DnaJ homolog subfamily C member 2 (Dnajc2) in Rattus norvegicus

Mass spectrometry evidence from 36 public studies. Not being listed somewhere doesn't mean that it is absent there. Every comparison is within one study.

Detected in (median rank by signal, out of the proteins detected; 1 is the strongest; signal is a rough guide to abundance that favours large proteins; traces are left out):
  heart primordium; no. 830 of 7200 (1 study)
  primitive heart tube; no. 1000 of 7100 (1 study)
  INS-1 832/13 cells; no. 1200 of 3200 (1 study)
  brain; no. 1300 of 3300 (3 studies, 530 to 5500)
  INS-1 cells; no. 1600 of 5000 (1 study)
  spermatids; no. 1500 of 4200 (1 study)
  thymus; no. 1500 of 3800 (1 study)
  spermatocytes; no. 1600 of 4300 (1 study)
  spinal cord; no. 2100 of 6000 (2 studies, 1100 to 3100)
  kidney; no. 2700 of 7300 (3 studies, 1500 to 4300)
  cultured neuronal cells; no. 2600 of 6300 (1 study)
  NR8383 cells; no. 2500 of 6000 (1 study)
  spleen; no. 1700 of 2600 (1 study)
  testis; no. 1800 of 2900 (3 studies, 1100 to 2200)
  INS-1E cells; no. 3400 of 10000 (1 study)
  PC12 cells; no. 2100 of 3600 (3 studies, 930 to 2700)
  astrocytes; no. 2200 of 3700 (1 study)
  medial prefrontal cortex; no. 2500 of 4500 (1 study)
  cardiomyocytes; no. 2600 of 4700 (2 studies, 2000 to 3200)
  frontal cortex; no. 3500 of 6700 (1 study)
  Sertoli cells; no. 2900 of 4400 (1 study)
  glomerulus; no. 3400 of 6200 (1 study)
  nucleus accumbens; no. 3400 of 5900 (2 studies, 2500 to 4300)
  cortical neurons; no. 3100 of 4700 (1 study)
  neurointermediate lobe of pituitary; no. 4000 of 7400 (2 studies, 3600 to 4500)
  bone marrow mesenchymal stromal cells; no. 4100 of 7300 (1 study)
  heart; no. 4100 of 6500 (2 studies, 3900 to 4300)
  kidney tubules; no. 3900 of 5900 (1 study)
  hippocampus; no. 5200 of 8500 (2 studies, 5200 to 5300)

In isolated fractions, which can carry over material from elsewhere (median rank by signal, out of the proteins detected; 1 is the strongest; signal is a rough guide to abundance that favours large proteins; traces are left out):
  INS-1E cells, membranes; no. 2400 of 9300 (1 study)

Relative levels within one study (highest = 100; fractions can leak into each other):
  testis 100, skeletal muscle 51, kidney 39, lung 34
  tumor cell spheroids 100, angiotumoroids 57, microvascular fragment spheroids 35
  fractions of INS-1E cells: membranes 100, cytoplasm 79, whole 61, nucleus 12

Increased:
  7-day myotubes vs undifferentiated myoblasts, in membrane-enriched fraction of rat L6 myoblast cell line differentiated into myotubes: 1.3× (n=3)

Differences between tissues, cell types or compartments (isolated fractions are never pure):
  nucleus vs total lysate, in Rattus norvegicus INS-1E cells: 5.1× lower (n=3)
  testis vs kidney, in Rattus norvegicus: 2.6× higher (n=4)

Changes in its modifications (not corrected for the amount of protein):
  S60 and/or S63 phosphorylation (Q7TQ20): hyperosmotic stress vs untreated, in differentiated rat L6 myotubes: 1.5× higher (n=3)